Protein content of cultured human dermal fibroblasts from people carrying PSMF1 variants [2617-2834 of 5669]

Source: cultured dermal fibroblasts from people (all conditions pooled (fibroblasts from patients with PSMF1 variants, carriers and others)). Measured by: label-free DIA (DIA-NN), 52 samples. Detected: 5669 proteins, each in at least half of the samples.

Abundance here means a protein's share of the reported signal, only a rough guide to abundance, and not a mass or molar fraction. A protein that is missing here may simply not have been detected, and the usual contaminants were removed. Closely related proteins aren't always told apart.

VPS33A (Vacuolar protein sorting-associated protein 33A) [Q96AX1]: 43 ppm; HSPA12A (Heat shock 70 kDa protein 12A) [O43301]: 43 ppm; CSNK2A2 (Casein kinase II subunit alpha') [P19784]: 43 ppm; ARFGAP2 (ADP-ribosylation factor GTPase-activating protein 2) [Q8N6H7]: 43 ppm; POGLUT2 (Protein O-glucosyltransferase 2) [Q6UW63]: 43 ppm; PIP4K2A (Phosphatidylinositol 5-phosphate 4-kinase type-2 alpha) [P48426]: 43 ppm; NOSIP (Nitric oxide synthase-interacting protein) [Q9Y314]: 43 ppm; YES1 (Tyrosine-protein kinase Yes) [P07947]: 43 ppm; MTX1 (Metaxin-1) [Q13505]: 43 ppm; TMEM230 (Transmembrane protein 230) [Q96A57]: 43 ppm; PTBP3 (Polypyrimidine tract-binding protein 3) [O95758]: 43 ppm; ARHGAP18 (Rho GTPase-activating protein 18) [Q8N392]: 43 ppm; ITM2B (Integral membrane protein 2B) [Q9Y287]: 43 ppm; MYO18A (Unconventional myosin-XVIIIa) [Q92614]: 43 ppm; ACACA (Acetyl-CoA carboxylase 1) [Q13085]: 43 ppm; VLDLR (Very low-density lipoprotein receptor) [P98155]: 43 ppm; TOMM20 (Mitochondrial import receptor subunit TOM20 homolog) [Q15388]: 43 ppm; SLC1A4 (Neutral amino acid transporter A) [P43007]: 43 ppm; TBC1D17 (TBC1 domain family member 17) [Q9HA65]: 43 ppm; EXOC5 (Exocyst complex component 5) [O00471]: 43 ppm; ATP11C (Phospholipid-transporting ATPase IG) [Q8NB49]: 43 ppm; PLA2G15 (Lysosomal phospholipase A and acyltransferase) [Q8NCC3]: 43 ppm; ARPIN (Arpin) [Q7Z6K5]: 43 ppm; MRPL37 (Large ribosomal subunit protein mL37) [Q9BZE1]: 43 ppm; STRN (Striatin) [O43815]: 43 ppm; SLC17A5 (Sialin) [Q9NRA2]: 42 ppm; TOP2B (DNA topoisomerase 2-beta) [Q02880]: 42 ppm.
BICC1 (Protein bicaudal C homolog 1) [Q9H694]: 42 ppm; NAXD (ATP-dependent (S)-NAD(P)H-hydrate dehydratase) [Q8IW45]: 42 ppm; DCAKD (Dephospho-CoA kinase domain-containing protein) [Q8WVC6]: 42 ppm; ENSA (Alpha-endosulfine) [O43768]: 42 ppm; PARVB (Beta-parvin) [Q9HBI1]: 42 ppm; CAMK1 (Calcium/calmodulin-dependent protein kinase type 1) [Q14012]: 42 ppm; PPP1R8 (Nuclear inhibitor of protein phosphatase 1) [Q12972]: 42 ppm; IGBP1 (Immunoglobulin-binding protein 1) [P78318]: 42 ppm; HDHD2 (Haloacid dehalogenase-like hydrolase domain-containing protein 2) [Q9H0R4]: 42 ppm; NOP2 (28S rRNA (cytosine(4447)-C(5))-methyltransferase) [P46087]: 42 ppm; MAP7D1 (MAP7 domain-containing protein 1) [Q3KQU3]: 42 ppm; ME2 (NAD-dependent malic enzyme, mitochondrial) [P23368]: 42 ppm; GALNT1 (Polypeptide N-acetylgalactosaminyltransferase 1) [Q10472]: 42 ppm; RABL3 (Rab-like protein 3) [Q5HYI8]: 42 ppm; GTF2I (General transcription factor II-I) [P78347]: 42 ppm; M6PR (Cation-dependent mannose-6-phosphate receptor) [P20645]: 42 ppm; NCEH1 (Neutral cholesterol ester hydrolase 1) [Q6PIU2]: 42 ppm; KPNA4 (Importin subunit alpha-3) [O00629]: 42 ppm; TNFSF4 (Tumor necrosis factor ligand superfamily member 4) [P23510]: 42 ppm, seen in 37 of 52; TXNDC9 (Thioredoxin domain-containing protein 9) [O14530]: 42 ppm; GNL3 (Guanine nucleotide-binding protein-like 3) [Q9BVP2]: 42 ppm; DTYMK (Thymidylate kinase) [P23919]: 42 ppm; PFDN1 (Prefoldin subunit 1) [O60925]: 42 ppm; NDUFA12 (NADH dehydrogenase [ubiquinone] 1 alpha subcomplex subunit 12) [Q9UI09]: 42 ppm; DCAF8 (DDB1- and CUL4-associated factor 8) [Q5TAQ9]: 42 ppm; TATDN1 (Deoxyribonuclease TATDN1) [Q6P1N9]: 42 ppm; STK38 (Serine/threonine-protein kinase 38) [Q15208]: 42 ppm.
VPS18 (Vacuolar protein sorting-associated protein 18 homolog) [Q9P253]: 42 ppm; RYR2 (Ryanodine receptor 2) [Q92736]: 42 ppm, seen in 45 of 52; YIPF4 (Protein YIPF4) [Q9BSR8]: 42 ppm; ALG8 (Dolichyl pyrophosphate Glc1Man9GlcNAc2 alpha-1,3-glucosyltransferase) [Q9BVK2]: 42 ppm, seen in 51 of 52; TBCD (Tubulin-specific chaperone D) [Q9BTW9]: 42 ppm; CLPTM1 (Putative lipid scramblase CLPTM1) [O96005]: 42 ppm; DIAPH1 (Protein diaphanous homolog 1) [O60610]: 42 ppm; F10 (Coagulation factor X) [P00742]: 42 ppm; PXK (PX domain-containing protein kinase-like protein) [Q7Z7A4]: 42 ppm; THYN1 (Thymocyte nuclear protein 1) [Q9P016]: 41 ppm; TM9SF1 (Transmembrane 9 superfamily member 1) [O15321]: 41 ppm; WNT5A (Protein Wnt-5a) [P41221]: 41 ppm; USP47 (Ubiquitin carboxyl-terminal hydrolase 47) [Q96K76]: 41 ppm; GOLGB1 (Golgin subfamily B member 1) [Q14789]: 41 ppm; MYL6B (Myosin light chain 6B) [P14649]: 41 ppm; SRBD1 (S1 RNA-binding domain-containing protein 1) [Q8N5C6]: 41 ppm, seen in 45 of 52; ATXN10 (Ataxin-10) [Q9UBB4]: 41 ppm; SF3B6 (Splicing factor 3B subunit 6) [Q9Y3B4]: 41 ppm; XRCC4 (DNA repair protein XRCC4) [Q13426]: 41 ppm, seen in 41 of 52; CREB1 (Cyclic AMP-responsive element-binding protein 1) [P16220]: 41 ppm, seen in 51 of 52; NUFIP2 (FMR1-interacting protein NUFIP2) [Q7Z417]: 41 ppm; ADAM9 (Disintegrin and metalloproteinase domain-containing protein 9) [Q13443]: 41 ppm; GFRA1 (GDNF family receptor alpha-1) [P56159]: 41 ppm; LCMT1 (Leucine carboxyl methyltransferase 1) [Q9UIC8]: 41 ppm; ATAD1 (Outer mitochondrial transmembrane helix translocase) [Q8NBU5]: 41 ppm; NDUFS5 (NADH dehydrogenase [ubiquinone] iron-sulfur protein 5) [O43920]: 41 ppm; CLMP (CXADR-like membrane protein) [Q9H6B4]: 41 ppm.
SGTA (Small glutamine-rich tetratricopeptide repeat-containing protein alpha) [O43765]: 41 ppm; ENDOD1 (Endonuclease domain-containing 1 protein) [O94919]: 41 ppm; LUC7L2 (Putative RNA-binding protein Luc7-like 2) [Q9Y383]: 41 ppm; ZFPL1 (Zinc finger protein-like 1) [O95159]: 41 ppm; IDH3G (Isocitrate dehydrogenase [NAD] subunit gamma, mitochondrial) [P51553]: 41 ppm; SRSF6 (Serine/arginine-rich splicing factor 6) [Q13247]: 41 ppm; MRPS17 (Small ribosomal subunit protein uS17m) [Q9Y2R5]: 41 ppm, seen in 48 of 52; RABL6 (Rab-like protein 6) [Q3YEC7]: 41 ppm; HDGFL3 (Hepatoma-derived growth factor-related protein 3) [Q9Y3E1]: 41 ppm; NMD3 (60S ribosomal export protein NMD3) [Q96D46]: 41 ppm; NRDC (Nardilysin) [O43847]: 41 ppm; DOCK7 (Dedicator of cytokinesis protein 7) [Q96N67]: 41 ppm; KPNA1 (Importin subunit alpha-5) [P52294]: 41 ppm; TNPO3 (Transportin-3) [Q9Y5L0]: 41 ppm; MINPP1 (Multiple inositol polyphosphate phosphatase 1) [Q9UNW1]: 41 ppm; EPB41L1 (Band 4.1-like protein 1) [Q9H4G0]: 41 ppm; MAPKAPK2 (MAP kinase-activated protein kinase 2) [P49137]: 41 ppm; SIDT2 (SID1 transmembrane family member 2) [Q8NBJ9]: 41 ppm; WDR11 (WD repeat-containing protein 11) [Q9BZH6]: 41 ppm; CDK16 (Cyclin-dependent kinase 16) [Q00536]: 40 ppm, seen in 51 of 52; PFAS (Phosphoribosylformylglycinamidine synthase) [O15067]: 40 ppm; NDUFA4 (Cytochrome c oxidase subunit NDUFA4) [O00483]: 40 ppm; NDUFS6 (NADH dehydrogenase [ubiquinone] iron-sulfur protein 6, mitochondrial) [O75380]: 40 ppm; RPTOR (Regulatory-associated protein of mTOR) [Q8N122]: 40 ppm; CBX5 (Chromobox protein homolog 5) [P45973]: 40 ppm; UNC80 (Protein unc-80 homolog) [Q8N2C7]: 40 ppm, seen in 51 of 52; EFL1 (Elongation factor-like GTPase 1) [Q7Z2Z2]: 40 ppm.
RDH14 (Retinol dehydrogenase 14) [Q9HBH5]: 40 ppm; PVR (Poliovirus receptor) [P15151]: 40 ppm; HBS1L (HBS1-like protein) [Q9Y450]: 40 ppm; STAM2 (Signal transducing adapter molecule 2) [O75886]: 40 ppm; SRSF5 (Serine/arginine-rich splicing factor 5) [Q13243]: 40 ppm; RAB29 (Ras-related protein Rab-7L1) [O14966]: 40 ppm; BZW2 (eIF5-mimic protein 1) [Q9Y6E2]: 40 ppm; WIPF1 (WAS/WASL-interacting protein family member 1) [O43516]: 40 ppm; EI24 (Etoposide-induced protein 2.4 homolog) [O14681]: 40 ppm; DFFA (DNA fragmentation factor subunit alpha) [O00273]: 40 ppm; RANBP2 (E3 SUMO-protein ligase RanBP2) [P49792]: 40 ppm; WDFY3 (WD repeat and FYVE domain-containing protein 3) [Q8IZQ1]: 40 ppm; PTPN12 (Tyrosine-protein phosphatase non-receptor type 12) [Q05209]: 40 ppm; NEO1 (Neogenin) [Q92859]: 40 ppm; MFSD10 (Major facilitator superfamily domain-containing protein 10) [Q14728]: 40 ppm; HSDL2 (Hydroxysteroid dehydrogenase-like protein 2) [Q6YN16]: 40 ppm; CTSC (Dipeptidyl peptidase 1) [P53634]: 40 ppm; TMEM126A (Transmembrane protein 126A) [Q9H061]: 40 ppm; SERPINB9 (Serpin B9) [P50453]: 40 ppm; PTER (N-acetyltaurine hydrolase) [Q96BW5]: 40 ppm; AKT2 (RAC-beta serine/threonine-protein kinase) [P31751]: 40 ppm; NUMA1 (Nuclear mitotic apparatus protein 1) [Q14980]: 40 ppm; PHLDB2 (Pleckstrin homology-like domain family B member 2) [Q86SQ0]: 40 ppm; C1S (Complement C1s subcomponent) [P09871]: 39 ppm; EIF1AD (Probable RNA-binding protein EIF1AD) [Q8N9N8]: 39 ppm; FAM184A (Protein FAM184A) [Q8NB25]: 39 ppm, seen in 49 of 52; TAP2 (Antigen peptide transporter 2) [Q03519]: 39 ppm.
SMOC2 (SPARC-related modular calcium-binding protein 2) [Q9H3U7]: 39 ppm, seen in 47 of 52; SLC12A7 (Solute carrier family 12 member 7) [Q9Y666]: 39 ppm, seen in 48 of 52; MRPL28 (Large ribosomal subunit protein bL28m) [Q13084]: 39 ppm, seen in 48 of 52; FAS (Tumor necrosis factor receptor superfamily member 6) [P25445]: 39 ppm; NDUFA2 (NADH dehydrogenase [ubiquinone] 1 alpha subcomplex subunit 2) [O43678]: 39 ppm; PHLDB1 (Pleckstrin homology-like domain family B member 1) [Q86UU1]: 39 ppm; DEPTOR (DEP domain-containing mTOR-interacting protein) [Q8TB45]: 39 ppm, seen in 49 of 52; LSM14A (Protein LSM14 homolog A) [Q8ND56]: 39 ppm; OS9 (Protein OS-9) [Q13438]: 39 ppm; RNMT (mRNA cap guanine-N(7) methyltransferase) [O43148]: 39 ppm; CTBP1 (C-terminal-binding protein 1) [Q13363]: 39 ppm; GPD2 (Glycerol-3-phosphate dehydrogenase, mitochondrial) [P43304]: 39 ppm; ARAP1 (Arf-GAP with Rho-GAP domain, ANK repeat and PH domain-containing protein 1) [Q96P48]: 39 ppm; WIPI2 (WD repeat domain phosphoinositide-interacting protein 2) [Q9Y4P8]: 39 ppm; PDE5A (cGMP-specific 3',5'-cyclic phosphodiesterase) [O76074]: 39 ppm; PPFIA1 (Liprin-alpha-1) [Q13136]: 39 ppm; MICAL1 ([F-actin]-monooxygenase MICAL1) [Q8TDZ2]: 39 ppm; MAVS (Mitochondrial antiviral-signaling protein) [Q7Z434]: 39 ppm; BIN1 (Myc box-dependent-interacting protein 1) [O00499]: 39 ppm; ERGIC3 (Endoplasmic reticulum-Golgi intermediate compartment protein 3) [Q9Y282]: 39 ppm; OVCA2 (Esterase OVCA2) [Q8WZ82]: 39 ppm; DHCR7 (7-dehydrocholesterol reductase) [Q9UBM7]: 39 ppm; ABLIM1 (Actin-binding LIM protein 1) [O14639]: 39 ppm, seen in 50 of 52; PNPT1 (Polyribonucleotide nucleotidyltransferase 1, mitochondrial) [Q8TCS8]: 39 ppm; NME3 (Nucleoside diphosphate kinase 3) [Q13232]: 39 ppm; SART3 (Spliceosome associated factor 3, U4/U6 recycling protein) [Q15020]: 39 ppm; NISCH (Nischarin) [Q9Y2I1]: 39 ppm.
UBE2E1 (Ubiquitin-conjugating enzyme E2 E1) [P51965]: 39 ppm; DNAJC7 (DnaJ homolog subfamily C member 7) [Q99615]: 39 ppm; ARHGEF1 (Rho guanine nucleotide exchange factor 1) [Q92888]: 39 ppm; NUP155 (Nuclear pore complex protein Nup155) [O75694]: 39 ppm; SH2D4A (SH2 domain-containing protein 4A) [Q9H788]: 39 ppm; GCLC (Glutamate--cysteine ligase catalytic subunit) [P48506]: 39 ppm; SHFL (Shiftless antiviral inhibitor of ribosomal frameshifting protein) [Q9NUL5]: 39 ppm; COL14A1 (Collagen alpha-1(XIV) chain) [Q05707]: 39 ppm; RAB22A (Ras-related protein Rab-22A) [Q9UL26]: 39 ppm; YIF1B (Protein YIF1B) [Q5BJH7]: 39 ppm; RHBDF1 (Inactive rhomboid protein 1) [Q96CC6]: 39 ppm; NDUFS8 (NADH dehydrogenase [ubiquinone] iron-sulfur protein 8, mitochondrial) [O00217]: 39 ppm; PSPC1 (Paraspeckle component 1) [Q8WXF1]: 39 ppm; PMPCB (Mitochondrial-processing peptidase subunit beta) [O75439]: 39 ppm; SRGAP2 (SLIT-ROBO Rho GTPase-activating protein 2) [O75044]: 39 ppm; TTN (Titin) [Q8WZ42]: 39 ppm; ABR (Active breakpoint cluster region-related protein) [Q12979]: 39 ppm; BCAT2 (Branched-chain-amino-acid aminotransferase, mitochondrial) [O15382]: 39 ppm; OXCT1 (Succinyl-CoA:3-ketoacid coenzyme A transferase 1, mitochondrial) [P55809]: 38 ppm; PLEKHA5 (Pleckstrin homology domain-containing family A member 5) [Q9HAU0]: 38 ppm; VIPAS39 (Spermatogenesis-defective protein 39 homolog) [Q9H9C1]: 38 ppm; GCDH (Glutaryl-CoA dehydrogenase, mitochondrial) [Q92947]: 38 ppm; H2AC21 (Histone H2A type 2-B) [Q8IUE6]: 38 ppm, seen in 51 of 52; BAG1 (BAG family molecular chaperone regulator 1) [Q99933]: 38 ppm; CUL1 (Cullin-1) [Q13616]: 38 ppm; MMUT (Methylmalonyl-CoA mutase, mitochondrial) [P22033]: 38 ppm; DENND10 (DENN domain-containing protein 10) [Q8TCE6]: 38 ppm.
RAP2C (Ras-related protein Rap-2c) [Q9Y3L5]: 38 ppm; SYNGR2 (Synaptogyrin-2) [O43760]: 38 ppm, seen in 51 of 52; PTGES2 (Prostaglandin E synthase 2) [Q9H7Z7]: 38 ppm; PIP4K2C (Phosphatidylinositol 5-phosphate 4-kinase type-2 gamma) [Q8TBX8]: 38 ppm; PDGFD (Platelet-derived growth factor D) [Q9GZP0]: 38 ppm, seen in 35 of 52; FRMD6 (FERM domain-containing protein 6) [Q96NE9]: 38 ppm; SRR (Serine racemase) [Q9GZT4]: 38 ppm; ACTR3B (Actin-related protein 3B) [Q9P1U1]: 38 ppm; CLPTM1L (Lipid scramblase CLPTM1L) [Q96KA5]: 38 ppm; STRIP1 (Striatin-interacting protein 1) [Q5VSL9]: 38 ppm; DPYSL4 (Dihydropyrimidinase-related protein 4) [O14531]: 38 ppm, seen in 51 of 52; CERCAM (Inactive glycosyltransferase 25 family member 3) [Q5T4B2]: 38 ppm; GOLGA5 (Golgin subfamily A member 5) [Q8TBA6]: 38 ppm; CDC5L (Cell division cycle 5-like protein) [Q99459]: 38 ppm; F13A1 (Coagulation factor XIII A chain) [P00488]: 38 ppm; RBBP9 (Serine hydrolase RBBP9) [O75884]: 38 ppm; TMEM87A (Transmembrane protein 87A) [Q8NBN3]: 38 ppm; GALM (Galactose mutarotase) [Q96C23]: 38 ppm; VWA8 (von Willebrand factor A domain-containing protein 8) [A3KMH1]: 38 ppm; PTP4A2/PTP4A1 (Protein tyrosine phosphatase type IVA 2) [Q12974]: 38 ppm; STK25 (Serine/threonine-protein kinase 25) [O00506]: 38 ppm; YIPF3 (Protein YIPF3) [Q9GZM5]: 38 ppm; PRPSAP2 (Phosphoribosyl pyrophosphate synthase-associated protein 2) [O60256]: 38 ppm; NUP107 (Nuclear pore complex protein Nup107) [P57740]: 38 ppm; NEDD4 (E3 ubiquitin-protein ligase NEDD4) [P46934]: 38 ppm; KRT18 (Keratin, type I cytoskeletal 18) [P05783]: 38 ppm, seen in 42 of 52; ARPP19 (cAMP-regulated phosphoprotein 19) [P56211]: 38 ppm.
SUPT16H (FACT complex subunit SPT16) [Q9Y5B9]: 38 ppm; TOM1L2 (TOM1-like protein 2) [Q6ZVM7]: 38 ppm.